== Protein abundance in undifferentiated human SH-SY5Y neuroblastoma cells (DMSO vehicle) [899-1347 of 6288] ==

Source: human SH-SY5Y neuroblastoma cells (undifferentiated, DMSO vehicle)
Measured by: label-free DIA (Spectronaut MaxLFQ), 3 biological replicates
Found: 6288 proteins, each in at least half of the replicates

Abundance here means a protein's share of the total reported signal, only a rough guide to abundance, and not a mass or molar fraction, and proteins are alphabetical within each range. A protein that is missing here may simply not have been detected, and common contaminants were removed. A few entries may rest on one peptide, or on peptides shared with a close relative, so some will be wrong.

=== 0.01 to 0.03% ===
readthrough, Actin-related protein 2/3 complex subunit 1A (A0A1W2PNV4); ATP-dependent translocase ABCB1 (ABCB1); ATP-binding cassette sub-family F member 2 (ABCF2); Acetyl-CoA acetyltransferase, cytosolic (ACAT2); Acyl-coenzyme A thioesterase 1 (ACOT1); Low molecular weight phosphotyrosine protein phosphatase (ACP1); Activity-dependent neuroprotector homeobox protein (ADNP); Mitochondrial inner membrane m-AAA protease component AFG3L2 (AFG3L2); Apoptosis-inducing factor 1, mitochondrial (AIFM1); Aminoacyl tRNA synthase complex-interacting multifunctional protein 1 (AIMP1); Aminoacyl tRNA synthase complex-interacting multifunctional protein 2 (AIMP2); Annexin A11 (ANXA11); Annexin A7 (ANXA7); AP-1 complex subunit mu-1 (AP1M1); AP-2 complex subunit alpha-2 (AP2A2); AP-3 complex subunit beta-1 (AP3B1); Adenine phosphoribosyltransferase (APRT); RNA helicase aquarius (AQR); Arginine and glutamate-rich protein 1 (ARGLU1).
Rho GTPase-activating protein 1 (ARHGAP1); Rho guanine nucleotide exchange factor 1 (ARHGEF1); ADP-ribosylation factor-like protein 3 (ARL3); V-type proton ATPase subunit E 1 (ATP6V1E1); Ataxin-10 (ATXN10); Ataxin-2-like protein (ATXN2L); Large proline-rich protein BAG6 (BAG6); Branched-chain-amino-acid aminotransferase, cytosolic (BCAT1); Dehydrogenase/reductase SDR family member 6 (BDH2); BolA-like protein 2 (BOLA2); Ribosome biogenesis protein BOP1 (BOP1); Isoform of Q96K17, Transcription factor BTF3 (BTF3L4); Calcium-regulated heat-stable protein 1 (CARHSP1); Cysteine--tRNA ligase, cytoplasmic (CARS1); Catalase (CAT); Cell division control protein 42 homolog (CDC42); Cadherin-2 (CDH2); Cyclin-dependent kinase 11A (CDK11A); Centrosomal protein of 164 kDa (CEP164).
Calcium homeostasis endoplasmic reticulum protein (CHERP); CLIP-associating protein 1 (CLASP1); Clathrin interactor 1 (CLINT1); Coatomer subunit epsilon (COPE); Coatomer subunit gamma-1 (COPG1); Coatomer subunit gamma-2 (COPG2); COP9 signalosome complex subunit 2 (COPS2); COP9 signalosome complex subunit 4 (COPS4); Coatomer subunit zeta-1 (COPZ1); Coronin-1B (CORO1B); Cytochrome c oxidase subunit 5A, mitochondrial (COX5A); Carboxypeptidase D (CPD); C-terminal-binding protein 1 (CTBP1); Catenin beta-1 (CTNNB1); Catenin delta-1 (CTNND1); Cathepsin B (CTSB); Cullin-3 (CUL3); Cullin-4B (CUL4B); Homeobox protein cut-like 1 (CUX1).
Drebrin-like protein (DBNL); D-dopachrome decarboxylase (DDT); ATP-dependent RNA helicase DDX18 (DDX18); ATP-dependent RNA helicase DDX19B (DDX19B); Probable ATP-dependent RNA helicase DDX27 (DDX27); Probable ATP-dependent RNA helicase DDX6 (DDX6); Diablo IAP-binding mitochondrial protein (DIABLO); H/ACA ribonucleoprotein complex subunit DKC1 (DKC1); Dihydrolipoyl dehydrogenase, mitochondrial (DLD); DnaJ homolog subfamily C member 7 (DNAJC7); Dedicator of cytokinesis protein 1 (DOCK1); Dolichol-phosphate mannosyltransferase subunit 1 (DPM1); Cytoplasmic dynein 1 light intermediate chain 1 (DYNC1LI1); Cytoplasmic dynein 1 light intermediate chain 2 (DYNC1LI2); Delta(3,5)-Delta(2,4)-dienoyl-CoA isomerase, mitochondrial (ECH1); Enoyl-CoA delta isomerase 1, mitochondrial (ECI1); Eukaryotic translation initiation factor 3 subunit D (EIF3D); Eukaryotic translation initiation factor 3 subunit J (EIF3J); Eukaryotic translation initiation factor 3 subunit K (EIF3K).
Elongin-B (ELOB); Protein 4.1 (EPB41); Endoplasmic reticulum resident protein 44 (ERP44); RNA-binding protein EWS (EWSR1); Constitutive coactivator of PPAR-gamma-like protein 1 (FAM120A); Phenylalanine--tRNA ligase alpha subunit (FARSA); Phenylalanine--tRNA ligase beta subunit (FARSB); Peptidyl-prolyl cis-trans isomerase FKBP9 (FKBP9); Filamin-C (FLNC); Fragile X messenger ribonucleoprotein 1 (FMR1); pre-rRNA 2'-O-ribose RNA methyltransferase FTSJ3 (FTSJ3); Elongation factor G, mitochondrial (GFM1); Glutamine--fructose-6-phosphate aminotransferase [isomerizing] 1 (GFPT1); Gamma-glutamyl hydrolase (GGH); Guanine nucleotide-binding protein-like 1 (GNL1); Glucosamine-6-phosphate deaminase 1 (GNPDA1); Glutathione peroxidase 1 (GPX1); G-rich sequence factor 1 (GRSF1); Histone H1.10 (H1-10).
Very-long-chain (3R)-3-hydroxyacyl-CoA dehydratase 3 (HACD3); Hepatoma-derived growth factor-related protein 2 (HDGFL2); High mobility group protein B3 (HMGB3); Non-histone chromosomal protein HMG-17 (HMGN2); Hippocalcin-like protein 1 (HPCAL1); 17S U2 SnRNP complex component HTATSF1 (HTATSF1); Insulin-degrading enzyme (IDE); Isocitrate dehydrogenase [NAD] subunit alpha, mitochondrial (IDH3A); Inosine-5'-monophosphate dehydrogenase 1 (IMPDH1); Importin-4 (IPO4); Integrin alpha-1 (ITGA1); Kinesin-like protein KIF11 (KIF11); Lysosome-associated membrane glycoprotein 1 (LAMP1); Glutathione S-transferase LANCL1 (LANCL1); DNA ligase 3 (LIG3); LIM and calponin homology domains-containing protein 1 (LIMCH1); Vesicular integral-membrane protein VIP36 (LMAN2); U6 snRNA-associated Sm-like protein LSm8 (LSM8); Melanoma-associated antigen D2 (MAGED2).
Isoform of P11137, Microtubule-associated protein (MAP2); Mitogen-activated protein kinase 1 (MAPK1); Isoform of P23368, Malic enzyme (ME2); LRP chaperone MESD (MESD); Malectin (MLEC); Double-strand break repair protein MRE11 (MRE11); Large ribosomal subunit protein mL49 (MRPL49); Small ribosomal subunit protein mS22 (MRPS22); Small ribosomal subunit protein mS27 (MRPS27); RNA-binding protein Musashi homolog 2 (MSI2); Exosome RNA helicase MTR4 (MTREX); Condensin complex subunit 1 (NCAPD2); Condensin complex subunit 2 (NCAPH); Nuclear receptor coactivator 5 (NCOA5); Cytochrome c oxidase subunit NDUFA4 (NDUFA4); NADH dehydrogenase [ubiquinone] iron-sulfur protein 2, mitochondrial (NDUFS2); NADH dehydrogenase [ubiquinone] flavoprotein 1, mitochondrial (NDUFV1); Nucleolar complex protein 2 homolog (NOC2L); Cleavage and polyadenylation specificity factor subunit 5 (NUDT21).
Nuclear pore complex protein Nup107 (NUP107); Nuclear pore complex protein Nup133 (NUP133); Nuclear pore complex protein Nup153 (NUP153); 2-oxoglutarate dehydrogenase complex component E1 (OGDH); Dynamin-like GTPase OPA1, mitochondrial (OPA1); Serine/threonine-protein kinase OSR1 (OXSR1); Polyadenylate-binding protein 2 (PABPN1/BCL2L2); Platelet-activating factor acetylhydrolase IB subunit alpha2 (PAFAH1B2); Protein polybromo-1 (PBRM1); Protein RRP5 homolog (PDCD11); Programmed cell death protein 4 (PDCD4); Programmed cell death protein 5 (PDCD5); PDZ and LIM domain protein 5 (PDLIM5); Sister chromatid cohesion protein PDS5 homolog A (PDS5A); Sister chromatid cohesion protein PDS5 homolog B (PDS5B); ATP-dependent 6-phosphofructokinase, liver type (PFKL); Serine/threonine-protein phosphatase PGAM5, mitochondrial (PGAM5); Phosphoacetylglucosamine mutase (PGM3); Paired mesoderm homeobox protein 2A (PHOX2A).
Mitochondrial-processing peptidase subunit beta (PMPCB); Purine nucleoside phosphorylase (PNP); NADPH--cytochrome P450 reductase (POR); Inorganic pyrophosphatase 2, mitochondrial (PPA2); Amidophosphoribosyltransferase (PPAT); Peptidyl-prolyl cis-trans isomerase D (PPID); Serine/threonine-protein phosphatase 2A 55 kDa regulatory subunit B alpha isoform (PPP2R2A); PR domain zinc finger protein 2 (PRDM2); U4/U6 small nuclear ribonucleoprotein Prp3 (PRPF3); U4/U6 small nuclear ribonucleoprotein Prp31 (PRPF31); Proteasome subunit alpha type-4 (PSMA4); 26S proteasome non-ATPase regulatory subunit 5 (PSMD5); Paraspeckle component 1 (PSPC1); Periodic tryptophan protein 2 homolog (PWP2); RNA-binding protein 25 (RBM25); RNA-binding protein 28 (RBM28); Replication factor C subunit 4 (RFC4); mRNA cap guanine-N(7) methyltransferase (RNMT); Isoform of P27635, 60S ribosomal protein L10 (RPL10).
Large ribosomal subunit protein eL21 (RPL21); Large ribosomal subunit protein eL27 (RPL27); Large ribosomal subunit protein uL29 (RPL35); Large ribosomal subunit protein uL6 (RPL9); Ribosome-binding protein 1 (RRBP1); RRP12-like protein (RRP12); RNA polymerase-associated protein RTF1 homolog (RTF1); Protein S100-A10 (S100A10); Histone deacetylase complex subunit SAP18 (SAP18); Succinate dehydrogenase [ubiquinone] flavoprotein subunit, mitochondrial (SDHA); Splicing factor 3A subunit 2 (SF3A2); Splicing factor 3B subunit 6 (SF3B6); Endophilin-A2 (SH3GL1); Paired amphipathic helix protein Sin3a (SIN3A); Electrogenic aspartate/glutamate antiporter SLC25A12, mitochondrial (SLC25A12); SRA stem-loop-interacting RNA-binding protein, mitochondrial (SLIRP); SWI/SNF complex subunit SMARCC2 (SMARCC2); SWI/SNF-related matrix-associated actin-dependent regulator of chromatin subfamily D member 1 (SMARCD1); WD40 repeat-containing protein SMU1 (SMU1).
U2 small nuclear ribonucleoprotein B'' (SNRPB2); SNW domain-containing protein 1 (SNW1); Sorting nexin-1 (SNX1); Sorting nexin-3 (SNX3); Proto-oncogene tyrosine-protein kinase Src (SRC); Signal recognition particle subunit SRP68 (SRP68); Signal recognition particle subunit SRP72 (SRP72); Serine/arginine-rich splicing factor 5 (SRSF5); Dolichyl-diphosphooligosaccharide--protein glycosyltransferase subunit STT3A (STT3A); Succinate--CoA ligase [ADP-forming] subunit beta, mitochondrial (SUCLA2); Transcription elongation factor SPT5 (SUPT5H); Transcription elongation factor SPT6 (SUPT6H); TAR DNA-binding protein 43 (TARDBP); Tubulin-specific chaperone D (TBCD); TRPM8 channel-associated factor 1 (TCAF1); Protein TFG (TFG); Thimet oligopeptidase (THOP1); Nucleolysin TIAR (TIAL1); Mitochondrial import inner membrane translocase subunit TIM44 (TIMM44).
Tight junction protein 1 (TJP1); Transmembrane emp24 domain-containing protein 4 (TMED4); Voltage-gated monoatomic cation channel TMEM109 (TMEM109); Tropomodulin-1 (TMOD1); Mitochondrial import receptor subunit TOM40 homolog (TOMM40); Torsin-1A-interacting protein 1 (TOR1AIP1); Tripeptidyl-peptidase 2 (TPP2); Tubulin gamma-1 chain (TUBG1); Thioredoxin reductase 1, cytoplasmic (TXNRD1); U2 snRNP-associated SURP motif-containing protein (U2SURP); Ubiquitin-like modifier-activating enzyme 6 (UBA6); Ubiquitin-associated protein 2-like (UBAP2L); (E3-independent) E2 ubiquitin-conjugating enzyme (UBE2O); Ubiquitin-like domain-containing CTD phosphatase 1 (UBLCP1); UBX domain-containing protein 1 (UBXN1); Ubiquitin-fold modifier 1 (UFM1); U3 small nucleolar RNA-associated protein 14 homolog A (UTP14A); Prefoldin subunit 3 (VBP1); Tryptophan--tRNA ligase, cytoplasmic (WARS1).
WD repeat-containing protein 3 (WDR3); WD repeat-containing protein 43 (WDR43); Methylosome protein WDR77 (WDR77); Exportin-7 (XPO7); DBIRD complex subunit ZNF326 (ZNF326).

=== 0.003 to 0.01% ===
Actin-binding LIM protein 1 (ABLIM1); Costars family protein ABRACL (ABRACL); Adhesion G protein-coupled receptor L2 (ADGRL2); Protein argonaute-2 (AGO2); Alkyldihydroxyacetonephosphate synthase, peroxisomal (AGPS); AH receptor-interacting protein (AIP); GTP:AMP phosphotransferase AK3, mitochondrial (AK3); A-kinase anchor protein 12 (AKAP12); Methylmalonate-semialdehyde/malonate-semialdehyde dehydrogenase [acylating], mitochondrial (ALDH6A1); AMP deaminase 2 (AMPD2); Annexin A4 (ANXA4); AP-1 complex subunit gamma-1 (AP1G1); AP-2 complex subunit alpha-1 (AP2A1); Acylamino-acid-releasing enzyme (APEH); Rho guanine nucleotide exchange factor 2 (ARHGEF2); Isoform of Q14155, Rho guanine nucleotide exchange factor 7 (ARHGEF7); Actin-related protein 2/3 complex subunit 5-like protein (ARPC5L); ATP synthase F(1) complex subunit delta, mitochondrial (ATP5F1D); Biorientation of chromosomes in cell division protein 1-like 1 (BOD1L1); Bromodomain-containing protein 4 (BRD4); BRO1 domain-containing protein BROX (BROX); Calpastatin (CAST); Chromobox protein homolog 5 (CBX5); Cell division cycle and apoptosis regulator protein 1 (CCAR1).
Coiled-coil domain-containing protein 124 (CCDC124); PAT complex subunit CCDC47 (CCDC47); CD2 antigen cytoplasmic tail-binding protein 2 (CD2BP2); Cyclin-dependent kinase 5 (CDK5); Centromere protein F (CENPF); Charged multivesicular body protein 4b (CHMP4B); ATP-dependent clpX-like chaperone, mitochondrial (CLPX); Isoform of O75153, Clustered mitochondria protein homolog (CLUH); UMP-CMP kinase (CMPK1); Procollagen galactosyltransferase 1 (COLGALT1); Copine-3 (CPNE3); Cleavage and polyadenylation specificity factor subunit 3 (CPSF3); Crk-like protein (CRKL); Crooked neck-like protein 1 (CRNKL1); Casein kinase II subunit alpha (CSNK2A1); Cysteine and glycine-rich protein 2 (CSRP2); Beta-catenin-like protein 1 (CTNNBL1); Cullin-1 (CUL1); Cullin-5 (CUL5); Acyl-CoA-binding protein (DBI); dCTP pyrophosphatase 1 (DCTPP1); N(G),N(G)-dimethylarginine dimethylaminohydrolase 1 (DDAH1); ATP-dependent RNA helicase DDX39A (DDX39A); Probable ATP-dependent RNA helicase DDX47 (DDX47).
2,4-dienoyl-CoA reductase [(3E)-enoyl-CoA-producing], mitochondrial (DECR1); Pre-mRNA-splicing factor ATP-dependent RNA helicase DHX16 (DHX16); DnaJ homolog subfamily B member 11 (DNAJB11); Dihydropyrimidinase-related protein 4 (DPYSL4); Destrin (DSTN); Probable rRNA-processing protein EBP2 (EBNA1BP2); Proteasome adapter and scaffold protein ECM29 (ECPAS); Enhancer of mRNA-decapping protein 4 (EDC4); Endothelial differentiation-related factor 1 (EDF1); Elongation factor 1-alpha 2 (EEF1A2); Eukaryotic translation initiation factor 2A (EIF2A); Translation initiation factor eIF2B subunit alpha (EIF2B1); Eukaryotic translation initiation factor 4E (EIF4E); Eukaryotic translation initiation factor 4E-binding protein 1 (EIF4EBP1); Isoform of O43432, Eukaryotic translation initiation factor 4 gamma 3 (EIF4G3); Elongator complex protein 1 (ELP1); Electron transfer flavoprotein subunit alpha, mitochondrial (ETFA); Exosome complex component 10 (EXOSC10); Fanconi anemia group I protein (FANCI); Fibulin-1 (FBLN1); Four and a half LIM domains protein 1 (FHL1); Flotillin-1 (FLOT1); Flotillin-2 (FLOT2); Isoform of P51114, Fragile X mental retardation, autosomal homolog 1, isoform CRA_d (FXR1).
Neuromodulin (GAP43); GTPase-activating protein and VPS9 domain-containing protein 1 (GAPVD1); Glutamine amidotransferase-like class 1 domain-containing protein 3, mitochondrial (GATD3); GDP-L-fucose synthase (GFUS); Glutaminase kidney isoform, mitochondrial (GLS); Aspartate aminotransferase, cytoplasmic (GOT1); Glycerol-3-phosphate dehydrogenase, mitochondrial (GPD2); Glutathione S-transferase kappa 1 (GSTK1); General transcription factor IIF subunit 2 (GTF2F2); General transcription factor 3C polypeptide 1 (GTF3C1); Histone H1.0 (H1-0); Histone H2AX (H2AX/H2AC21/H2AC1); Beta-hexosaminidase subunit beta (HEXB); Adenosine 5'-monophosphoramidase HINT1 (HINT1); Signal peptide peptidase (HM13); Heterogeneous nuclear ribonucleoprotein U-like protein 1 (HNRNPUL1); Hsp70-binding protein 1 (HSPBP1); Cation-independent mannose-6-phosphate receptor (IGF2R); Protein Red (IK); Inositol monophosphatase 1 (IMPA1); Alpha-internexin (INA); Lysine-specific histone demethylase 1A (KDM1A); Chromosome-associated kinesin KIF4A (KIF4A); Laminin subunit beta-1 (LAMB1).
La-related protein 7 (LARP7); Galectin-3-binding protein (LGALS3BP); DNA ligase 1 (LIG1); Leucine-rich repeat-containing protein 40 (LRRC40); Mitotic spindle assembly checkpoint protein MAD1 (MAD1L1); Melanoma-associated antigen 10 (MAGEA10); Malignant T-cell-amplified sequence 1 (MCTS1); Mediator of DNA damage checkpoint protein 1 (MDC1); Mannosyl-oligosaccharide glucosidase (MOGS); Small ribosomal subunit protein mS23 (MRPS23); Metastasis-associated protein MTA2 (MTA2); Matrix-remodeling-associated protein 7 (MXRA7); Isoform of Q9P2K5, Myelin expression factor 2 (MYEF2); MYG1 exonuclease (MYG1); N-alpha-acetyltransferase 10 (NAA10); N-alpha-acetyltransferase 50 (NAA50); NADH dehydrogenase [ubiquinone] 1 alpha subcomplex subunit 5 (NDUFA5); NADH dehydrogenase [ubiquinone] 1 beta subcomplex subunit 10 (NDUFB10); NADH dehydrogenase [ubiquinone] iron-sulfur protein 8, mitochondrial (NDUFS8); NADH dehydrogenase [ubiquinone] flavoprotein 2, mitochondrial (NDUFV2); Neudesin (NENF); Omega-amidase NIT2 (NIT2); Neurolysin, mitochondrial (NLN); BOS complex subunit NOMO1 (NOMO1).
GTPase NRas (NRAS); Sterol-4-alpha-carboxylate 3-dehydrogenase, decarboxylating (NSDHL); NudC domain-containing protein 1 (NUDCD1); Oxidized purine nucleoside triphosphate hydrolase (NUDT1); Nuclear pore complex protein Nup160 (NUP160); Nuclear pore membrane glycoprotein 210 (NUP210); Nuclear pore glycoprotein p62 (NUP62); Ornithine aminotransferase, mitochondrial (OAT); Succinyl-CoA:3-ketoacid coenzyme A transferase 1, mitochondrial (OXCT1); Protein PALS2 (PALS2); Poly(A) polymerase alpha (PAPOLA); Bifunctional 3'-phosphoadenosine 5'-phosphosulfate synthase 1 (PAPSS1); Pyruvate carboxylase, mitochondrial (PC); Programmed cell death protein 6 (PDCD6); Myomegalin (PDE4DIP); Astrocytic phosphoprotein PEA-15 (PEA15); Phytanoyl-CoA hydroxylase-interacting protein-like (PHYHIPL); Perilipin-3 (PLIN3); Phosphomevalonate kinase (PMVK); Polyribonucleotide nucleotidyltransferase 1, mitochondrial (PNPT1); DNA-directed RNA polymerases I and III subunit RPAC1 (POLR1C); DNA-directed RNA polymerase II subunit RPB3 (POLR2C); Liprin-beta-1 (PPFIBP1); Protein phosphatase methylesterase 1 (PPME1).
Serine/threonine-protein phosphatase PP1-beta catalytic subunit (PPP1CB); Serine/threonine-protein phosphatase PP1-gamma catalytic subunit (PPP1CC); Protein phosphatase 1 regulatory subunit 12A (PPP1R12A); Protein phosphatase 1 regulatory subunit 7 (PPP1R7); Neurabin-2 (PPP1R9B); Phosphoribosyl pyrophosphate synthase-associated protein 2 (PRPSAP2); Protein PRRC2A (PRRC2A); Proteasome subunit alpha type-6 (PSMA6); Proteasome subunit beta type-6 (PSMB6); Serine/threonine-protein phosphatase 2A activator (PTPA); Tyrosine-protein phosphatase non-receptor type 11 (PTPN11); Pseudouridylate synthase 7 homolog (PUS7); KH domain-containing RNA-binding protein QKI (QKI); Ras-related protein Rab-10 (RAB10); Ras-related protein Rab-18 (RAB18); Ras-related protein Ral-A (RALA); RNA-binding protein 10 (RBM10); Reticulocalbin-2 (RCN2); Replication factor C subunit 5 (RFC5); GTP-binding protein Rheb (RHEB); Chaperone Ric-8A (RIC8A); E3 ubiquitin-protein ligase BRE1B (RNF40); Isoform of P35244, Replication protein A 14 kDa subunit (RPA3); Large ribosomal subunit protein uL13 (RPL13A).
Regulation of nuclear pre-mRNA domain-containing protein 1A (RPRD1A); Putative ribosomal protein eS10-like (RPS10P5); Ribonucleoside-diphosphate reductase subunit M2 (RRM2); Ribosomal RNA processing protein 1 homolog B (RRP1B); Phosphatidylinositol-3-phosphatase SAC1 (SACM1L); Ribosome maturation protein SBDS (SBDS); SR-related and CTD-associated factor 4 (SCAF4); Secretory carrier-associated membrane protein 3 (SCAMP3); Protein transport protein Sec16A (SEC16A); Vesicle-trafficking protein SEC22b (SEC22B); SEC23-interacting protein (SEC23IP); Protein transport protein Sec24C (SEC24C); Protein transport protein Sec61 subunit alpha isoform 1 (SEC61A1); Septin-6 (SEPTIN6); Splicing factor 1 (SF1); Solute carrier family 12 member 2 (SLC12A2); Small nuclear ribonucleoprotein F (SNRPF); Sorting nexin-2 (SNX2); Sorting nexin-6 (SNX6); Sorbitol dehydrogenase (SORD); Signal recognition particle receptor subunit alpha (SRPRA); Signal transducer and activator of transcription 1-alpha/beta (STAT1); Double-stranded RNA-binding protein Staufen homolog 1 (STAU1); Syntaxin-binding protein 1 (STXBP1).
Symplekin (SYMPK); Testin (TES); Thrombospondin-1 (THBS1); TIP41-like protein (TIPRL); Transducin-like enhancer protein 3 (TLE3); Transmembrane protein 33 (TMEM33); Transmembrane protein 43 (TMEM43); Multifunctional methyltransferase subunit TRM112-like protein (TRMT112); Pre-rRNA-processing protein TSR1 homolog (TSR1); Alpha-taxilin (TXLNA); Thymidylate synthase (TYMS); Ubiquitin-conjugating enzyme E2 D3 (UBE2D3/UBE2D2); Ubiquitin domain-containing protein UBFD1 (UBFD1); Ubiquitin carboxyl-terminal hydrolase isozyme L5 (UCHL5); UTP--glucose-1-phosphate uridylyltransferase (UGP2); Cytochrome b-c1 complex subunit 1, mitochondrial (UQCRC1); Ubiquitin carboxyl-terminal hydrolase 15 (USP15); Ubiquitin carboxyl-terminal hydrolase 39 (USP39); Vacuolar protein sorting-associated protein 26A (VPS26A); WD repeat-containing protein 18 (WDR18); WD repeat-containing protein 36 (WDR36); Xaa-Pro aminopeptidase 1 (XPNPEP1); Synaptobrevin homolog YKT6 (YKT6); Zinc finger CCCH domain-containing protein 4 (ZC3H4).